**SRGAP2B SLIT-ROBO Rho GTPase-activating protein 2B in Homo sapiens**

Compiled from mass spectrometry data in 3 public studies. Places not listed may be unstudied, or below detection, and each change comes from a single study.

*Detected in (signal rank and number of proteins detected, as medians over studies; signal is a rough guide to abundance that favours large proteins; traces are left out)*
• cortical plate  #1400 of 2600 (1 study)
• ventricular zone  #1800 of 2600 (1 study)

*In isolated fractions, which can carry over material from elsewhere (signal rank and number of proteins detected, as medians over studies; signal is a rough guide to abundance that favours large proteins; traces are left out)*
• bone marrow mesenchymal stromal cells, culture medium  #510 of 1900 (1 study)

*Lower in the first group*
• JC polyomavirus infection (day 21) vs mock infection — small extracellular vesicles from the supernatant of human iPSC-derived astrocytes — 2.6x (n=4)